**Adhesion G-protein coupled receptor G1 (ADGRG1), Homo sapiens**

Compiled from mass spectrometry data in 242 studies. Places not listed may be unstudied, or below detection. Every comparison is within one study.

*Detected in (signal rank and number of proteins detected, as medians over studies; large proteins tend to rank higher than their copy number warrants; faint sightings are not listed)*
• MDA-MB-435 cells [no. 470 of 2000 (1 study)]
• pluripotent stem cell-derived neurons [no. 740 of 4100 (1 study)]
• semen [no. 430 of 780 (1 study)]
• urine [no. 740 of 2000 (7 studies, 420 to 1500)]
• fibroblasts (Homo sapiens with Human betaherpesvirus 5) [no. 1600 of 6900 (1 study)]
• iPSC-derived neural cells [no. 1900 of 8300 (1 study)]
• brain [no. 1600 of 5700 (2 studies, 960 to 2100)]
• U251 cells [no. 1300 of 3600 (1 study)]
• SU.86.86 cells [no. 2000 of 7900 (1 study)]
• kidney tubules [no. 1600 of 5000 (1 study)]
• KM12C cells [no. 1900 of 6800 (1 study)]
• amniotic fluid [no. 970 of 1700 (2 studies)]
• iPSC-derived cortical neurons [no. 1700 of 5500 (2 studies, 1200 to 2300)]
• midbrain organoids [no. 1200 of 2500 (1 study)]
• thyroid [no. 1100 of 2200 (1 study)]
• glioblastoma tumor [no. 1400 of 3100 (1 study)]
• diffuse intrinsic pontine glioma cells [no. 1200 of 2600 (1 study)]
• LM2 cells [no. 2100 of 7400 (1 study)]
• cortical organoids [no. 1700 of 4900 (4 studies, 1700 to 2000)]
• SK-MEL-28 cells [no. 2000 of 7000 (2 studies, 1100 to 3000)]
• MKN45 cells [no. 1200 of 2400 (1 study)]
• differentiated neural progenitor cells [no. 1900 of 5900 (1 study)]
• SW480 and SW620 cells [no. 1500 of 3700 (1 study)]
• TT cells [no. 2300 of 8100 (1 study)]
• ventricular zone [no. 1300 of 2600 (1 study)]
• RCC4 cells [no. 2100 of 6300 (1 study)]
• induced neurons [no. 2400 of 7600 (3 studies, 1300 to 3500)]
• Calu-3 cells [no. 2300 of 7400 (2 studies, 1800 to 2900)]
• melanoma tumor [no. 1400 of 2700 (1 study)]
• patient-derived glioblastoma cells [no. 1800 of 4100 (1 study)]
• proximal tubular epithelial cells [no. 2300 of 6400 (1 study)]
• KM12SM cells [no. 2400 of 6700 (1 study)]
• 451Lu cells [no. 1900 of 4000 (1 study)]
• organotypic epidermis [no. 2500 of 6700 (1 study)]
• HFFF2 cells (Homo sapiens with Human betaherpesvirus 5) [no. 2500 of 6800 (1 study)]
• bronchial epithelial cells [no. 2300 of 5500 (1 study)]
• WM239A cells [no. 2700 of 7200 (1 study)]
• iPSC-derived neurons [no. 2600 of 6600 (3 studies, 1900 to 3500)]
• choroid plexus organoids [no. 2600 of 6300 (1 study)]
• bronchial epithelial cells (Homo sapiens with Severe acute respiratory syndrome-related coronavirus) [no. 2400 of 5400 (1 study)]
• kidney [no. 2400 of 5400 (2 studies, 2000 to 2900)]
• ERα-CALUX cells [no. 2300 of 4700 (1 study)]
• frontal cortex [no. 2500 of 5500 (2 studies, 1900 to 3100)]
• OVCAR-3 cells [no. 3200 of 8700 (2 studies, 3000 to 3300)]
• KYSE-270 cells [no. 3200 of 8300 (1 study)]
• high-grade glioma [no. 2400 of 4600 (1 study)]
• K029A cells [no. 2800 of 6600 (1 study)]
• Calu-3 cells (Homo sapiens with Severe acute respiratory syndrome coronavirus 2) [no. 3000 of 7400 (3 studies, 3000 to 3300)]
• CaOV3 cells [no. 2500 of 5000 (1 study)]
• bronchial epithelial cells (Homo sapiens with Severe acute respiratory syndrome coronavirus 2) [no. 2600 of 5400 (1 study)]
• Mast97 cells [no. 3300 of 8700 (1 study)]
• HT-29 cells [no. 3400 of 9100 (3 studies, 1600 to 3700)]
• A549-hACE2 cells [no. 2900 of 6700 (1 study)]
• coronary artery endothelial cells [no. 2300 of 3900 (2 studies, 2100 to 2400)]
• LS1034 cells [no. 3300 of 7900 (1 study)]
• SW620 cells [no. 3100 of 6800 (3 studies, 1000 to 4400)]
• hippocampal graft (Homo sapiens with Mus musculus) [no. 3300 of 7600 (1 study)]
• Caco-2 cells (Homo sapiens with Severe acute respiratory syndrome coronavirus 2) [no. 3200 of 7400 (1 study)]
• SW480 cells [no. 3100 of 6900 (5 studies, 1700 to 5400)]
• U-87 MG cells [no. 2900 of 5700 (2 studies, 1600 to 4200)]
• LGG275 astrocytoma cells [no. 2800 of 5300 (1 study)]
• MAST109 cells [no. 3600 of 8700 (1 study)]
• cerebral organoids [no. 2900 of 5700 (6 studies, 430 to 3700)]
• Caco-2 cells [no. 3300 of 7400 (1 study)]
• N/TERT-1 keratinocytes [no. 3200 of 6900 (1 study)]
• OE33 cells [no. 2900 of 5500 (1 study)]
• SK-MEL-2 cells [no. 3200 of 6600 (1 study)]
• iPSC-derived dopaminergic neurons [no. 3700 of 8800 (1 study)]
• melanoma [no. 3400 of 7400 (2 studies, 1700 to 5100)]
• A549-hACE2 cells (Homo sapiens with Severe acute respiratory syndrome coronavirus 2) [no. 3300 of 6700 (1 study)]
• MDA-MB-468 cells [no. 4300 of 11000 (1 study)]
• medulloblastoma tumor [no. 3700 of 8300 (1 study)]
• telencephalic organoids [no. 3200 of 5900 (1 study)]
• colorectal cancer organoids [no. 3300 of 6300 (2 studies, 2300 to 4300)]
• A549 cells (Homo sapiens with Severe acute respiratory syndrome coronavirus 2) [no. 2900 of 4500 (1 study)]
• HK-2 cells (Homo sapiens with Severe acute respiratory syndrome coronavirus 2) [no. 2800 of 4300 (1 study)]
• medulloblastoma [no. 3800 of 7700 (2 studies, 3700 to 3900)]
• A375 cells [no. 3600 of 6800 (5 studies, 2400 to 5700)]
• A549-ACE2 cells [no. 3300 of 5700 (1 study)]
• DLD-1 cells [no. 3900 of 7800 (4 studies, 2600 to 4400)]
• SK-OV-3 cells [no. 3100 of 4900 (1 study)]
• keratinocytes [no. 3100 of 4900 (1 study)]
• SW1463 cells [no. 4100 of 8600 (1 study)]
• 1321N1 cells [no. 4700 of 11000 (1 study)]
• cerebral cortex [no. 3500 of 6100 (2 studies, 3300 to 3800)]
• SK-MEL-239 cells [no. 3100 of 4700 (1 study)]
• ovarian tumor [no. 4300 of 8900 (1 study)]
• MFM223 and MDA-MB-231 cells [no. 3800 of 6900 (1 study)]
• A549-ACE2 cells (Homo sapiens with Severe acute respiratory syndrome-related coronavirus) [no. 3400 of 5700 (1 study)]
• skin organoid epidermis [no. 3800 of 7100 (1 study)]
• skin [no. 3200 of 4700 (1 study)]
• CA1 region of hippocampus [no. 3400 of 5300 (1 study)]
• HFFF-TERT fibroblasts (Homo sapiens with Human betaherpesvirus 5) [no. 4100 of 7800 (1 study)]
• EBC-1 cells [no. 4000 of 7100 (1 study)]
• MCF-7 cells [no. 4100 of 7400 (5 studies, 2800 to 5200)]
• NCI-H1568 cells [no. 4000 of 7200 (1 study)]
• KM12 cells [no. 3600 of 5500 (2 studies, 2600 to 4500)]
• colon cancer cells [no. 3800 of 6100 (1 study)]
• brain microvascular endothelial cells [no. 3900 of 6500 (2 studies, 3500 to 4400)]
• PEO1 cells [no. 3900 of 6300 (1 study)]
• A549-ACE2 cells (Homo sapiens with Severe acute respiratory syndrome coronavirus 2) [no. 3700 of 5700 (1 study)]
• IMR-90 cells [no. 4300 of 7500 (1 study)]
• Hep3B2.1-7 cells [no. 4000 of 6600 (1 study)]
• A549 cells [no. 4400 of 8100 (4 studies, 1800 to 5900)]
• brain organoids (Homo sapiens with Oropouche virus) [no. 3600 of 5200 (1 study)]
• HaCaT cells [no. 4500 of 8100 (2 studies, 3700 to 5200)]
• T-ALL cells [no. 4300 of 7500 (1 study)]
• umbilical vein endothelial cells [no. 4100 of 6700 (1 study)]
• BT-20 cells [no. 4600 of 8100 (1 study)]
• patient-derived tumoroids [no. 4200 of 6600 (1 study)]
• iPSC-derived neuronal cells [no. 4600 of 7600 (1 study)]
• EA.hy926 cells [no. 4600 of 7900 (2 studies, 4600 to 4700)]
• U2OS cells [no. 5000 of 9300 (2 studies, 5000 to 5100)]
• kidney tubular epithelial cells [no. 5000 of 9200 (1 study)]
• dermal microvascular endothelial cells [no. 4200 of 6500 (1 study)]
• OECM-1 cells [no. 4300 of 6700 (1 study)]
• MDA-MB-231 cells [no. 5300 of 9500 (2 studies, 4900 to 5600)]
• gastric cancer cell lines [no. 4700 of 7500 (1 study)]
• GAMG cells [no. 4700 of 7400 (1 study)]
• GP2d cells [no. 4500 of 6700 (1 study)]
• prefrontal cortex [no. 5100 of 8500 (1 study)]
• brain endothelial cells [no. 5100 of 8500 (1 study)]
• MCF10A cells [no. 5100 of 8400 (2 studies, 4000 to 6100)]
• pancreatic islets [no. 4600 of 6900 (1 study)]
• pancreatic tumor [no. 5100 of 8200 (2 studies, 4300 to 5900)]
• metastatic pancreatic ductal adenocarcinoma tumor [no. 4700 of 7000 (1 study)]
• H441 cells [no. 5100 of 7700 (2 studies, 4900 to 5300)]
• NCI-H660 cells [no. 5600 of 9500 (1 study)]
• iPSC-derived astrocytes (Homo sapiens with JC polyomavirus) [no. 5100 of 7600 (1 study)]
• A-498 cells [no. 5000 of 7400 (1 study)]
• lung endothelial cells [no. 5400 of 8500 (1 study)]
• aortic endothelial cells [no. 5500 of 8600 (1 study)]
• renal proximal tubular epithelial cells [no. 5100 of 7500 (1 study)]
• kidney endothelial cells [no. 5500 of 8500 (1 study)]
• renal proximal tubular epithelial cells (Homo sapiens with BK polyomavirus) [no. 5200 of 7500 (1 study)]
• HCT116 cells [no. 5500 of 8400 (2 studies, 3900 to 7200)]
• SH-SY5Y cells [no. 5600 of 8400 (1 study)]
• LS180 cells [no. 6300 of 11000 (1 study)]
• neural stem cells [no. 5600 of 8400 (2 studies, 4400 to 6900)]
• KCNR cells [no. 6000 of 8700 (1 study)]
• Merkel cell carcinoma xenograft tumor (Homo sapiens with Mus musculus) [no. 6900 of 11000 (1 study)]
• colorectal tumor [no. 6700 of 10000 (1 study)]

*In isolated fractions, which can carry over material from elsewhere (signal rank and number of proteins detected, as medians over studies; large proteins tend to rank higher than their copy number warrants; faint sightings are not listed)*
• colorectal cancer organoids, culture medium [no. 260 of 3700 (1 study)]
• HaCaT cells, cell surface [no. 140 of 1100 (1 study)]
• urine, extracellular vesicles [no. 350 of 2800 (2 studies, 170 to 530)]
• A549 cells, early endosomes (Homo sapiens with Influenza A virus) [no. 640 of 7400 (1 study)]
• LS1034 cells, culture medium [no. 620 of 5700 (1 study)]
• iPSC-derived astrocytes, extracellular vesicles [no. 590 of 3600 (1 study)]
• iPSC-derived astrocytes, extracellular vesicles (Homo sapiens with JC polyomavirus) [no. 660 of 3600 (1 study)]
• A549 cells, late endosomes (Homo sapiens with Influenza A virus) [no. 1100 of 7200 (1 study)]
• MDA-MB-468 cells, culture medium [no. 720 of 2400 (1 study)]
• pancreatic cancer cell lines, cell surface [no. 880 of 3600 (1 study)]
• metastatic melanoma tissue, extracellular vesicles [no. 1600 of 6000 (1 study)]

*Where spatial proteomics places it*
• plasma membrane [U2OS cells, iNeurons]

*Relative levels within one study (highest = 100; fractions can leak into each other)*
• upper aerodigestive tract cancer cell lines 100, skin cancer cell lines 90, central nervous system cancer cell lines 89, esophagus cancer cell lines 68, down to haematopoietic and lymphoid cancer cell lines 15
• HCC1954 cells 100, SK-BR-3 cells 96, HCC70 cells 85, HCC1937 cells 74, down to BT-549 cells 33
• SK-MEL-1 cells 100, SH-4 cells 40, G-361 cells 36, A375 cells 5, down to RPMI-7951 cells 1
• ALL-SIL cells 100, MHH-CALL-4 cells 94, RPMI-8402 cells 90, MOLT-4 cells 89, down to A3 cells 6
• SU.86.86 cells 100, TT cells 76, KYSE-270 cells 41, COR-L24 cells 5
• CAL-33 cells 100, SK-N-AS cells 5, Jurkat cells 3
• SNU-387 cells 100, HLE cells 32, HepG2 cells 25, HuH-6 cells 23, down to SNU-182 cells 3
• SK-MEL-2 cells 100, SK-MEL-147 cells 22, MCF7 cells 21, A431 cells 8
• pancreatic cancer cell lines culture medium 100, colorectal cancer cell lines culture medium 78, cancer-associated fibroblasts culture medium 55, lung cancer cell lines culture medium 45
• SNU-387 cells 100, HLE cells 33, HepG2 cells 25, Huh-6 cells 24, down to SNU-182 cells 3
• NCI-H1437 cells culture medium 100, NCI-H1975 cells culture medium 36
• fractions of MDA-MB-231 cells: small extracellular vesicles 100, large extracellular vesicles 51, blebbisomes 45, motile vesicles 28

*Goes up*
• human A375 melanoma cells | gemcitabine plus JNK-IN-8 vs gemcitabine alone | 1.6-fold (n=3)
• human A375 melanoma cells | vemurafenib (24 h) vs untreated | 2.6-fold (n=3)
• differentiated polarized monolayers of human ARPE-19 cells | LPS (24 h) vs untreated | 1.8-fold (n=3)
• surgically resected breast tissue from patients with triple-negative breast cancer | triple-negative breast tumor vs matched adjacent non-tumor tissue | 3.2-fold (n=9)
• human Calu-3 lung adenocarcinoma cells | ancestral SARS-CoV-2 (7 days) vs UV-inactivated ancestral virus | 1.3-fold (n=3)
• human Calu-3 lung adenocarcinoma cells | ancestral SARS-CoV-2 (7 days) vs not infected | 1.3-fold (n=3)
• human Calu-3 lung adenocarcinoma cells | alpha variant SARS-CoV-2 (7 days) vs not infected | 1.3-fold (n=3)
• brain microvessels isolated from post-mortem human cortex | development group (neonates and infants) vs children and adults | 3.3-fold (n=10)
• human cerebral organoids derived from stem cells | day 25 vs day 0 of differentiation | 1.8-fold (n=4)
• human cerebral organoids derived from stem cells | day 43 vs day 0 of differentiation | 2.6-fold (n=4)
• human cerebral organoids derived from stem cells | day 70 vs day 0 of differentiation | 2.9-fold (n=4)
• human cerebral organoids derived from stem cells | day 120 vs day 0 of differentiation | 2.5-fold (n=4)
• primary human coronary artery endothelial cells cultured for 7 days | 1% O2 vs 20% O2 for 7 days | 2.9-fold (n=5)
• 10-week cortical organoids differentiated from human induced pluripotent stem cells vs human induced pluripotent stem cells (UCLiOO017-A-1 line) | cortical organoids (IDMA medium) vs undifferentiated iPSCs | quantified only in IDMA organoid (n=3)
• 10-week cortical organoids differentiated from human induced pluripotent stem cells vs human induced pluripotent stem cells (UCLiOO017-A-1 line) | cortical organoids (BrainPhys medium) vs undifferentiated iPSCs | quantified only in BrainPhys organoid (n=3)
• human neural stem cells differentiated in culture for 14 days vs human neural stem cells in culture | 14 days of differentiation (PBS) vs undifferentiated | 3.2-fold (n=3)
• embryoid bodies differentiated from human HS980 embryonic stem cells vs human HS980 embryonic stem cells | embryoid body differentiation vs undifferentiated stem cells | 1.4-fold (n=3)
• normal human epidermal keratinocytes cultured from neonatal foreskin | Q-VD-OPh vs DMSO vehicle | 2.4-fold (n=3)
• human GSC456 glioblastoma stem cells | YRDC knockdown vs control knockdown, both in high threonine medium | 1.4-fold (n=4)
• human HCCLM3 hepatocellular carcinoma cells | TGFB1 (10 ng/mL, 48 h) vs untreated | quantified only in TGFB1 (n=3)
• human HCT116 cells with auxin-inducible degron-tagged UPF1 | auxin-induced UPF1 depletion (6 h) vs DMSO | 1.5-fold (n=4)
• human HCT116 cells with auxin-inducible degron-tagged UPF1 | auxin-induced UPF1 depletion (12 h) vs DMSO | 1.6-fold (n=3)
• human HCT116 cells with auxin-inducible degron-tagged UPF1 | auxin-induced UPF1 depletion (18 h) vs DMSO | 1.6-fold (n=5)
• human HCT116 cells with auxin-inducible degron-tagged UPF1 | auxin-induced UPF1 depletion (24 h) vs DMSO | 1.9-fold (n=4)
• human HepG2 cells | PRMT6 knockout vs none, both in JMJD5 knockout cells | 1.7-fold (n=3)
• human HT-1080 fibrosarcoma cells | RSL3 vs vehicle (DMSO) | 1.6-fold (n=3)
• human HT-29 colorectal adenocarcinoma cells | 25 µM mitragynine (24 h) vs DMSO vehicle | 2.1-fold (n=5)
• human HT-29 colorectal adenocarcinoma cells | 50 µM mitragynine (24 h) vs DMSO vehicle | 2.8-fold (n=5)
• human Huh7 hepatoma cells | 1 mM FAC vs untreated | quantified only in 1 mM FAC (n=4)
• human Huh7 hepatoma cells | 10 mM FAC vs untreated | quantified only in 10 mM FAC (n=4)
• human Huh7 hepatoma cells | 10 mM FAC with copper vs untreated | quantified only in 10 mM Cu-FAC (n=4)
• proliferative early-passage human IMR90 lung fibroblasts | hydrogen peroxide (2 h, lysed 24 h later) vs untreated | 1.5-fold (n=3)
• human hiPSC-derived Ngn2-induced neurons vs human hiPSCs | Ngn2-induced neurons (18 days) vs hiPSCs | 62-fold (n=2)
• H9 human embryonic stem cells differentiating into induced neurons by NGN2 induction | day 1 vs day 0 of neuronal differentiation | 7.8-fold (n=2)
• H9 human embryonic stem cells differentiating into induced neurons by NGN2 induction | day 2 vs day 0 of neuronal differentiation | 3.9-fold (n=2)
• H9 human embryonic stem cells differentiating into induced neurons by NGN2 induction | day 4 vs day 0 of neuronal differentiation | 3.2-fold (n=2)
• H9 human embryonic stem cells differentiating into induced neurons by NGN2 induction | day 6 vs day 0 of neuronal differentiation | 7.1-fold (n=2); this study has 3 more such comparisons
• human iPSC-derived cells carrying doxycycline-inducible NGN2, cultured feeder-free | day 7 of neuronal induction vs undifferentiated iPSCs | quantified only in Day 7 neurons (n=3)
• human iPSC-derived cells carrying doxycycline-inducible NGN2, cultured feeder-free | day 14 of neuronal induction vs undifferentiated iPSCs | quantified only in Day 14 neurons (n=3)
• human induced pluripotent stem cells differentiated into keratinocytes in culture | day 17 of differentiation vs day 0 | quantified only in Day 17 (n=5)
• human KOLF2.1J iPSCs differentiated into neurons in culture | day 3 of neuronal differentiation vs undifferentiated iPSCs | quantified only in day 3 (n=5)
• human KOLF2.1J iPSCs differentiated into neurons in culture | day 7 of neuronal differentiation vs undifferentiated iPSCs | quantified only in day 7 (n=5)
• human KOLF2.1J iPSCs differentiated into neurons in culture | day 10 of neuronal differentiation vs undifferentiated iPSCs | quantified only in day 10 (n=5)
• human KOLF2.1J iPSCs differentiated into neurons in culture | day 14 of neuronal differentiation vs undifferentiated iPSCs | quantified only in day 14 (n=5); this study has 2 more such comparisons
• human NGN3-inducible iPSC-derived neurons (NGN3m line) differentiated in culture | day 5 vs day 0 of doxycycline-induced NGN3 differentiation | quantified only in Day 5 (n=3)
• human NGN3-inducible iPSC-derived neurons (NGN3m line) differentiated in culture | day 5 vs day 3 of doxycycline-induced NGN3 differentiation | 2-fold (n=3)
• human K029A melanoma cells | pitavastatin (24 h) vs DMSO, in BRAF-inhibitor resistant cells | 1.3-fold (n=3)
• culture medium of human kidney PDGFRβ+ mesenchymal cells | TGF-β1 (48 h) vs untreated | 1.9-fold (n=3)
• culture medium of human kidney PDGFRβ+ mesenchymal cells | TGF-β1 (72 h) vs untreated | 1.8-fold (n=3)
• human LNCaP cells grown in charcoal-stripped serum medium | 10 nM R1881 vs ethanol vehicle | 2.1-fold (n=3)
• human LUHMES cells differentiated towards neurons in culture | day 15 of differentiation vs day 0, wild type | quantified only in WT day 15 (n=3)
• human MDA-MB-231 breast cancer cells | PLXNB2 siRNA knockdown vs control siRNA, both as clusters | 2.1-fold (n=3)
• human OCI-Ly18 diffuse large B cell lymphoma cells | EZH2 inhibitor vs DMSO | 4.8-fold (n=4)
• human OCI-Ly18 diffuse large B cell lymphoma cells | DOT1L inhibitor plus EZH2 inhibitor vs DMSO | 10-fold (n=4)
• human OVCAR3 ovarian cancer cells | wheldone (1 µM, 24 h) vs DMSO | 1.9-fold (n=3)
• human PANC-1 pancreatic cancer cells | PRLX-93936 (500 nM, 10 h) vs DMSO | 2.2-fold (n=3)
• pancreatic cells differentiated in vitro from human embryonic stem cell line HUES8 | day 59 duct-like organoids vs day 13 pancreatic progenitors | 17-fold (n=3)
• human ReNcell neural stem cells differentiated into neurons | day 3 vs day 0 of neuronal induction, 2D culture | 2-fold (n=2)
• human ReNcell neural stem cells differentiated into neurons | day 8 vs day 0 of neuronal induction, 2D culture | 2.9-fold (n=2)
• human ReNcell neural stem cells differentiated into neurons | day 18 vs day 0 of neuronal induction, 2D culture | 1.9-fold (n=2)
• human ReNcell neural stem cells differentiated into neurons | day 8 vs day 0 of neuronal induction, 3D culture | 2-fold (n=2)
• human ReNcell neural stem cells differentiated into neurons | day 18 vs day 0 of neuronal induction, 3D culture | 2.1-fold (n=2)
• human SK-MEL-2 melanoma cells | CDS2 knockout vs control sgRNA | 2.3-fold (n=4)
• human SU-DHL-6 diffuse large B cell lymphoma cells | DOT1L inhibitor plus EZH2 inhibitor vs DMSO | quantified only in Combination (n=4)
• human U251 glioblastoma cells | 10 µM L41 (72 h) vs untreated | 1.5-fold (n=3)
• human U2OS cells | EL133 vs Bardoxolone | 1.6-fold (n=4)
• human umbilical vein endothelial cells (HUVEC) cultured under flow or static conditions | laminar shear stress vs static | 1.8-fold (n=4)
• human umbilical vein endothelial cells (HUVEC) cultured under flow or static conditions | laminar vs oscillatory shear stress | 2.2-fold (n=4)

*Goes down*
• human 22Rv1 prostate cancer cells vs human RWPE-1 benign prostate epithelial cells | 22Rv1 prostate cancer cells vs benign RWPE-1 cells, both in MEM | quantified only in RWPE-1 MEM (n=3)
• BRAF-inhibitor-resistant human A375R melanoma cells selected with PLX4032 vs human A375 melanoma cells | BRAF-inhibitor-resistant A375R vs parental A375, both DMSO-treated | 1.5-fold (n=4)
• human A549 lung epithelial cells | A. baumannii outer membrane vesicles (100 μg/ml, 3 h) vs PBS | 1.6-fold (n=5)
• human A549 lung adenocarcinoma cells | dexamethasone (1 µM, 48 h) vs untreated | 3.7-fold (n=4)
• human A549 lung epithelial cells carrying an ISG15-promoter Renilla reporter (AIR cells) | IFN-beta deltaS13 10x vs mock | 1.7-fold (n=3)
• human A549 lung carcinoma cells | PRDX6 knockdown vs control siRNA | quantified only in Control (n=3)
• extracellular vesicles isolated from human amniotic fluid | term vs second trimester gestation | 1.8-fold (n=6)
• cultured human brain endothelial cells | interferon gamma vs untreated | 2.2-fold (n=3)
• brain organoids derived from human induced pluripotent stem cells | prototypic OROV BeAn infection vs mock | 2.1-fold (n=3)
• human BT474 breast cancer cells | 20 µM E2 vs untreated | 2.3-fold (n=4)
• human Calu-3 cells | SARS-CoV-2 infection (24 h) vs mock | 2.9-fold (n=3)
• left ventricular myocardium of adult women | non-peripartum cardiomyopathy vs healthy donors | 1.5-fold (n=4)
• human HepG2 hepatoma cells | acetaminophen plus interleukin-6 vs interleukin-6 alone | 3.1-fold (n=3)
• human embryonic stem cell-derived skeletal muscle myotubes (GENEA016 line) differentiated in culture | testosterone, follistatin and myokine cocktail combined vs untreated | 2.2-fold (n=3)
• proliferative early-passage human IMR90 lung fibroblasts | DMAG-17 (3 days) vs untreated | 2.4-fold (n=3)
• proliferative early-passage human IMR90 lung fibroblasts | serum starvation (0.01% FBS, 1 day) vs complete medium | 1.8-fold (n=3)
• human IMR90 lung fibroblasts | replicative senescent vs proliferative cells | 1.6-fold (n=4)
• day-12 induced neurons derived from human H9 embryonic stem cells | ATG12 knockout vs wild type | 1.3-fold (n=4)
• small extracellular vesicles from the supernatant of human iPSC-derived astrocytes | TNFα and IL-1β stimulation (14 days) vs unstimulated | 3-fold (n=5)
• human K029A melanoma cells | pitavastatin plus GGPP vs pitavastatin alone, in BRAF-inhibitor resistant cells | 1.7-fold (n=3)
• fresh-frozen tumour tissue from patients with liver or bile duct cancers | hepatocellular carcinoma vs intrahepatic cholangiocarcinoma on normal liver | 20-fold (n=6)
• human LNCaP prostate cancer cells vs human RWPE-1 benign prostate epithelial cells | LNCaP prostate cancer cells vs benign RWPE-1 cells, both in MEM | quantified only in RWPE-1 MEM (n=3)
• human LX2 hepatic stellate cells | A-83-01 vs no inhibitor, both with TGFb | 2-fold (n=3)
• human LX2 hepatic stellate cells | 25% cell-free amniotic fluid vs none, both with TGFb | 3.3-fold (n=3)
• FACS-sorted green-labelled human M1B26 cells (transformed MCF10A derivative) vs FACS-sorted red-labelled human MCF10A breast epithelial cells | transformed M1B26 cells vs MCF10A cells | 1.8-fold (n=5)
• human MCF7 breast cancer cells | STARD7 shRNA knockdown vs control shRNA | 1.8-fold (n=3)
• human MCF7 breast cancer cells | tamoxifen-resistant (TAMR) vs parental, both serum-starved and unstimulated | quantified only in parental 0 min (n=3)
• human MCF7 breast cancer cells | long-term estrogen-deprived (LTED) cells in their own estrogen-free medium vs parental cells in normal medium | 1.6-fold (n=3)
• human MCF7 breast cancer cells | tamoxifen-resistant (TAMR) cells with 4-hydroxytamoxifen vs parental cells in normal medium | 6.4-fold (n=3)
• human MCF7 breast cancer cells | long-term estrogen deprivation vs parental regular medium | 1.6-fold (n=3)
• serum-free culture medium of human MDA-MB-231 breast cancer cells | palbociclib (7 days) vs DMSO | 4.2-fold (n=3)
• human MDA-MB-231 breast cancer cells | FT709 (10 µM, 24 h) vs DMSO | 1.6-fold (n=4)
• human MDA-MB-231 breast cancer cells | WEHI-092 (10 µM, 24 h) vs DMSO | 1.9-fold (n=4)
• human MiaPaCa-2 pancreatic cancer cells | WEHI-092 (10 µM, 24 h) vs DMSO | 1.7-fold (n=5)
• human NCI-H1944 lung adenocarcinoma cells | IFN-γ (24 h) vs no IFN-γ, both with PTP4A1 siRNA | 2.4-fold (n=3)
• human OE33 oesophageal adenocarcinoma cells | radioresistant OE33R vs parental radiosensitive OE33P | 1.8-fold (n=4)
• human PaTu-8902 pancreatic cancer cells | 5 uM brequinar (7 days) vs DMSO | 1.5-fold (n=3)
• human PC3 cells | compound T (48 h) vs DMSO | 1.5-fold (n=3)
• human SKOV3-IP1 ovarian cancer cells | 500 nM decitabine vs untreated | quantified only in control (n=3)
• human SW1222 colorectal cancer cells | hypoxia vs normoxia, both at pH 7.4 | 1.6-fold (n=3)
• human U2OS cells | Bardoxolone vs DMSO | 1.8-fold (n=4)

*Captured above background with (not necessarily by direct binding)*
• anti-HA pull-downs from human A549 cells constitutively expressing HA-tagged proteins | HA-calnexin pull-down vs HA tag alone, mock-infected | quantified only in CNX mock (n=4)
• anti-HA pull-downs from human A549 cells expressing HA-tagged viral proteins | HA-SARS-CoV-2 ORF3 pull-down vs control pull-down | quantified only in SARS2 ORF3 (n=4)
• anti-HA pull-downs from human A549 cells expressing HA-tagged viral proteins | HA-SARS-CoV-2 NSP6 pull-down vs control pull-down | quantified only in SARS2 NSP6 (n=4)
• human cerebrospinal fluid peptides in the flow-through of mixed-mode anion exchange glycopeptide enrichment | nanoparticle set A enrichment vs no nanoparticles | 7-fold (n=2)
• human cerebrospinal fluid peptides in the flow-through of mixed-mode anion exchange glycopeptide enrichment | nanoparticle set B enrichment vs no nanoparticles | 5.6-fold (n=2)
• neutravidin pull-downs of clicked probe-labeled proteins from human epithelial cancer cells | x-alk-IAA probe with UV vs without UV | quantified only in x-alk-IAA UV (n=4)
• StcE E447D mucin pull-downs from human SK-BR-3 breast cancer cell lysate vs human SK-BR-3 breast cancer cell lysate | StcE E447D pull-down vs unenriched lysate | 6600-fold (n=3)
• streptavidin pull-downs from human U87MG glioma cells | surface-biotinylated capture vs control capture, normoxia | 3.7-fold (n=3)
• streptavidin pull-downs from human U87MG glioma cells | surface-biotinylated capture vs control capture, hypoxia | 4.5-fold (n=3)
• streptavidin pull-downs from human U87MG glioma cells | endocytosed biotinylated capture vs control capture, hypoxia | 4.1-fold (n=3)

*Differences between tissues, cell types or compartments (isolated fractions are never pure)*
• Homo sapiens A549 cells | late vs early endosomes, infected without amphotericin B | 1.8-fold lower (n=3)
• extracellular vesicles isolated by density gradient from postmortem brain tissue of individuals with Alzheimer's disease | density fraction 4 (endo-lysosomal-enriched EVs) vs fraction 1 (plasma membrane-enriched EVs) | 2.3-fold higher (n=8)
• microdissected layers of human developing neocortex | cortical plate vs ventricular zone | 3-fold lower (n=4, technical repeats)
• Homo sapiens | KURAMOCHI vs CAOV3 cells | 3.9-fold lower (n=6)
• extracellular vesicles from human MDA-MB-231 breast cancer cells | MoVes vs small EVs | 3.3-fold lower (n=3)
• human SW480 colorectal cancer cells | small extracellular vesicles vs cell lysate | quantified only in SW480 sEV (n=3)
• human SW480 colorectal cancer cells | large extracellular vesicles vs cell lysate | quantified only in SW480 lEV (n=3)
• human SW620 colorectal cancer cells | small extracellular vesicles vs cell lysate | quantified only in SW620 sEV (n=3)
• human SW620 colorectal cancer cells | large extracellular vesicles vs cell lysate | quantified only in SW620 lEV (n=3)

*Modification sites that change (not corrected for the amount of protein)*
• S44 phosphorylation (Q9Y653): human ML-1 cells | 10% serum (10 min) vs untreated | 21-fold higher (n=4)
• S687 phosphorylation (Q9Y653): patient-derived glioblastoma stem-like cells grown in culture | Humanin (200 nM, 12 h) vs untreated | 2.2-fold higher (n=3)
• S687 phosphorylation (Q9Y653): human RPE1 epithelial cells | DYRK1B-SFB overexpression (doxycycline, 36 h) vs DYRK1B control line | 2-fold higher (n=2)
• S690 phosphorylation (Q9Y653): human HCT116 cells | Salmonella infection (30 min) vs uninfected | 1.6-fold higher (n=3)
• S690 phosphorylation (Q9Y653): human HCT116 cells | Salmonella infection (2 h) vs uninfected | 1.7-fold higher (n=3)